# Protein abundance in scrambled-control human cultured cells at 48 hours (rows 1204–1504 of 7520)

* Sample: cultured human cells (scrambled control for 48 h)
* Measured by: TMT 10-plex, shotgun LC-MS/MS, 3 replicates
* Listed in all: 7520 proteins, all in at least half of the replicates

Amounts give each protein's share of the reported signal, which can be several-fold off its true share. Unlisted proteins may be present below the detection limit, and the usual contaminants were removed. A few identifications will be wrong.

GMDS: 0.012%; GOLGB1: 0.012%; ACSL3: 0.012%; SCRIB: 0.012%; CSTF3: 0.012%; NUP205: 0.012%; DENR: 0.012%; DDX27: 0.012%; FKBP1A: 0.012%; HEATR1: 0.012%; TBCB: 0.012%; PMPCB: 0.012%; NUDT5: 0.012%; EIF2AK2: 0.012%; LMAN2: 0.012%; KLC4: 0.012%; CEBPZ: 0.012%; SPAG9: 0.012%; ITGB4: 0.012%; ADSL: 0.012%; EMC1: 0.012%; CDK13: 0.012%; STRBP: 0.012%; LCP1: 0.012%; NHERF1: 0.012%; SNRPB2: 0.012%.
EIF4G3: 0.012%; DDAH1: 0.012%; AP3D1: 0.012%; NOMO2: 0.012%; TIAL1: 0.012%; LONP1: 0.012%; TRA2B: 0.012%; PMFBP1: 0.012%; RAB5A: 0.012%; PDCD5: 0.012%; SKP1: 0.012%; OXSR1: 0.012%; PDCD11: 0.012%; COPG2: 0.012%; NOMO1: 0.012%; ARHGDIB: 0.012%; NAPA: 0.012%; SUPT5H: 0.012%; MCM4: 0.012%; GGCT: 0.012%; ACSL5: 0.012%; IFIT1: 0.012%; RALA: 0.012%; GNAI3: 0.012%; STOML2: 0.012%; COX4I1: 0.012%.
SRPRA: 0.012%; RAB2A: 0.012%; MSH6: 0.012%; SQOR: 0.012%; MT1E: 0.012%; WASF2: 0.012%; HSD17B10: 0.012%; MLEC: 0.012%; DOCK7: 0.012%; ECH1: 0.012%; ACTR1B: 0.012%; TSN: 0.012%; QNG1: 0.012%; UMPS: 0.011%; POLR2A: 0.011%; CTSA: 0.011%; DNMBP: 0.011%; GALNT2: 0.011%; EPS8L2: 0.011%; EDC4: 0.011%; DBNL: 0.011%; CPOX: 0.011%; DECR1: 0.011%; ATP5PO: 0.011%; IKBIP: 0.011%; RAI14: 0.011%.
PLOD3: 0.011%; FTSJ3: 0.011%; RAE1: 0.011%; PRPF4: 0.011%; DDX19A: 0.011%; GLG1: 0.011%; CBX5: 0.011%; PPP1R18: 0.011%; OPA1: 0.011%; DDT: 0.011%; ACOT1: 0.011%; CPSF7: 0.011%; NOC2L: 0.011%; ACOT2: 0.011%; PAFAH1B3: 0.011%; FARSA: 0.011%; CDK9: 0.011%; TES: 0.011%; CYB5R1: 0.011%; NRDC: 0.011%; LYN: 0.011%; RBM5: 0.011%; ERH: 0.011%; CHCHD3: 0.011%; GNL3: 0.011%; MTCH2: 0.011%.
H1-0: 0.011%; HCFC1: 0.011%; ANXA4: 0.011%; DNAJB6: 0.011%; MTHFD1L: 0.011%; SUCLG1: 0.011%; AMPD2: 0.011%; SPR: 0.011%; CDK5: 0.011%; KPNA6: 0.011%; B2M: 0.011%; S100A10: 0.011%; TIMP3: 0.011%; PCMT1: 0.011%; CPSF6: 0.011%; HSDL2: 0.011%; DDX23: 0.011%; AK1: 0.011%; SMARCC2: 0.011%; SSR4: 0.011%; PTPN23: 0.011%; SPCS2: 0.011%; KRR1: 0.011%; CAT: 0.011%; PRPF31: 0.011%; PDS5B: 0.011%.
TXLNA: 0.011%; NIBAN1: 0.011%; AIMP2: 0.011%; COX5A: 0.011%; RTRAF: 0.011%; BOP1: 0.011%; KPNA3: 0.011%; MTDH: 0.011%; OSBPL3: 0.011%; CELF1: 0.011%; CDK6: 0.011%; ALYREF: 0.011%; SNRPA1: 0.011%; CTBP2: 0.011%; CSTF2: 0.011%; COX6C: 0.011%; CDK17: 0.011%; DDX19B: 0.011%; RB1: 0.011%; MIA3: 0.011%; UGDH: 0.011%; RHOG: 0.011%; ABCD3: 0.011%; TM9SF3: 0.011%; AK2: 0.011%; SYNGR2: 0.011%.
SEPTIN11: 0.011%; RAP1GDS1: 0.01%; P4HA1: 0.01%; MAPK14: 0.01%; RAB5B: 0.01%; HTATSF1: 0.01%; P4HA2: 0.01%; BPNT1: 0.01%; ATP5F1E: 0.01%; EPHB2: 0.01%; ERAP1: 0.01%; ATP6V1E1: 0.01%; GBP1: 0.01%; ADRM1: 0.01%; CDK4: 0.01%; LRPAP1: 0.01%; PSAP: 0.01%; NCAPG: 0.01%; TMEM43: 0.01%; MAP7D3: 0.01%; KYAT3: 0.01%; DHCR7: 0.01%; XPO7: 0.01%; UBA2: 0.01%; PGAM4: 0.01%; ERLIN1: 0.01%.
SF3A2: 0.01%; SMU1: 0.01%; INF2: 0.01%; SUN1: 0.01%; PLCG1: 0.01%; SLC25A12: 0.01%; COX5B: 0.01%; ASPH: 0.01%; HPRT1: 0.01%; DYNC1LI2: 0.01%; FKBP8: 0.01%; ASNS: 0.01%; PRP4K: 0.01%; CDK16: 0.01%; SMCHD1: 0.01%; MYO1B: 0.01%; PES1: 0.01%; FDPS: 0.01%; LACTB2: 0.01%; RPL27A: 0.01%; ISG15: 0.01%; FGFR1: 0.01%; TBCD: 0.01%; P3H1: 0.01%; DNAJB11: 0.01%; EIF3K: 0.01%.
STAT3: 0.01%; PLOD1: 0.01%; TARDBP: 0.01%; NDUFS3: 0.01%; FAM50A: 0.01%; TRA2A: 0.01%; KIFBP: 0.01%; DHCR24: 0.01%; YTHDF1: 0.01%; ZC3HAV1: 0.01%; TTC1: 0.01%; STAM: 0.01%; NUCB1: 0.0099%; STK38L: 0.0099%; GIPC1: 0.0099%; CCAR2: 0.0099%; GOPC: 0.0099%; RAD23A: 0.0099%; HMGN3: 0.0099%; MAT2B: 0.0099%; HEBP1: 0.0098%; MMS19: 0.0098%; AP1G1: 0.0098%; SRSF8: 0.0098%; MPRIP: 0.0098%; NUP107: 0.0098%.
PNN: 0.0098%; SARNP: 0.0098%; LGALS3BP: 0.0098%; CAB39: 0.0098%; GRPEL1: 0.0098%; SMARCA4: 0.0098%; SFXN3: 0.0098%; RFC4: 0.0098%; WDR3: 0.0098%; ATP5PD: 0.0097%; SVIL: 0.0097%; ABCF3: 0.0097%; WDR12: 0.0097%; CSTF1: 0.0097%; MCM2: 0.0097%; MCM7: 0.0097%; PPP3CA: 0.0097%; CYCS: 0.0097%; PARVA: 0.0097%; MBNL1: 0.0097%; BLMH: 0.0097%; TM9SF2: 0.0097%; RBM12: 0.0097%; ANO10: 0.0097%; HIBCH: 0.0096%; ATP5PB: 0.0096%.
NPC2: 0.0096%; SMARCC1: 0.0096%; UCHL3: 0.0096%; FLOT2: 0.0096%; PICALM: 0.0096%; DDX54: 0.0096%; SH3KBP1: 0.0096%; WDHD1: 0.0096%; RUFY1: 0.0096%; PURA: 0.0095%; HECTD1: 0.0095%; SERPINE1: 0.0095%; CD63: 0.0095%; CHMP1A: 0.0095%; SF1: 0.0095%; FMNL1: 0.0095%; NELFB: 0.0095%; MYL6B: 0.0095%; STAU1: 0.0095%; UGGT1: 0.0095%; SLC25A13: 0.0094%; PALLD: 0.0094%; TM9SF4: 0.0094%; EWSR1: 0.0094%; NUTF2: 0.0094%; TMEM109: 0.0094%.
SNX3: 0.0093%; ACBD3: 0.0093%; ARPC3: 0.0093%; CRTAP: 0.0093%; MAD2L1: 0.0093%; APBB1IP: 0.0093%; WDR82: 0.0093%; BAG2: 0.0093%; CC2D1B: 0.0092%; SPART: 0.0092%; GSTM2: 0.0092%; STK26: 0.0092%; MRE11: 0.0092%; POR: 0.0092%; ETFB: 0.0092%.